== CD63 antigen (Cd63) in Rattus norvegicus ==

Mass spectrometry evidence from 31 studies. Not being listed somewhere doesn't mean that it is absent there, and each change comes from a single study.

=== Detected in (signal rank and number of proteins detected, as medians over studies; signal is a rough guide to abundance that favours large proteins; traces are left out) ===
- oligodendrocyte precursor cells — #410 of 3400 (1 study)
- bone marrow mesenchymal stromal cells — #910 of 7300 (1 study)
- INS-1E cells — #1200 of 10000 (1 study)
- INS-1 cells — #810 of 4600 (1 study)
- Sertoli cells — #810 of 4400 (1 study)
- INS-1 832/13 cells — #840 of 3200 (1 study)
- astrocytes — #820 of 2200 (2 studies, 320 to 1300)
- submandibular gland — #1600 of 4700 (1 study)
- kidney — #1400 of 2700 (1 study)
- NR8383 cells — #2300 of 6000 (1 study)
- heart — #2300 of 4600 (3 studies, 2200 to 3800)
- cardiomyocytes — #2400 of 4800 (2 studies, 2300 to 2600)
- brain — #1900 of 2800 (1 study)
- spermatids — #2500 of 4200 (1 study)
- atrial cardiomyocytes — #2600 of 4400 (1 study)
- spinal cord — #2700 of 3900 (2 studies, 2100 to 3400)
- cultured neuronal cells — #3600 of 6300 (1 study)
- neurointermediate lobe of pituitary — #4000 of 7400 (2 studies, 3400 to 4500)

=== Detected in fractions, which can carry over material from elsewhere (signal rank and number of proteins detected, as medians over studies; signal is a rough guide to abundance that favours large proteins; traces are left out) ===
- cortical neurons, cell surface — #41 of 830 (1 study)
- C6 cells, extracellular vesicles — #21 of 140 (1 study)
- INS-1E cells, membranes — #500 of 9300 (1 study)
- cultured neuronal cells, culture medium — #530 of 2900 (1 study)
- L6 myoblasts, membranes — #1200 of 6200 (1 study)
- INS-1E cells, nucleus — #2700 of 9300 (1 study)

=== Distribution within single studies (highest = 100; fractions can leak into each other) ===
- fractions of INS-1E cells: membranes 100, whole 43, nucleus 13, cytoplasm 4

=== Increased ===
- angiotumoroid (tumor cells plus microvascular fragments) vs microvascular fragment spheroid — angiotumoroids of primary rat breast tumor cells co-cultured with adipose-derived microvascular fragments in low-attachment culture vs spheroids of rat adipose-derived microvascular fragments grown in low-attachment culture — 1.7-fold (n=4)
- spontaneously hypertensive vs normotensive Wistar Kyoto rats at 30 weeks — cerebral arteries of spontaneously hypertensive rats vs cerebral arteries of Wistar Kyoto rats — 1.9-fold (n=4)
- NHE6 knockout vs wild type — hippocampus of young (1.5-month-old) male rats — 1.8-fold (n=7)
- NHE6 knockout vs wild type — hippocampus of 8.5-month-old male rats — 2.6-fold (n=7)
- Tbx18 transduction vs GFP transduction — neonatal rat ventricular myocytes in culture — 2-fold (n=5)
- 3D spheroid culture vs 2D monolayer culture — primary cells from DMBA-induced mammary tumours of female Wistar rats, expanded in culture — 2.3-fold (n=5)

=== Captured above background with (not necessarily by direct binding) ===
- UV crosslinking vs no UV, after pacSph labelling — streptavidin pull-downs of pacSph-labelled sphingolipid-protein complexes from Sgpl1-knockout rat Ins1E cells — 8.9-fold (n=4, technical repeats)

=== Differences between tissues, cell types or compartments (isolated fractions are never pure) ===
- C6 glioma cells vs astrocytes — Rattus norvegicus — 1.6-fold lower (n=11)
- cytoplasm vs total lysate — Rattus norvegicus INS-1E cells — 12-fold lower (n=3)
- nucleus vs total lysate — Rattus norvegicus INS-1E cells — 3.3-fold lower (n=3)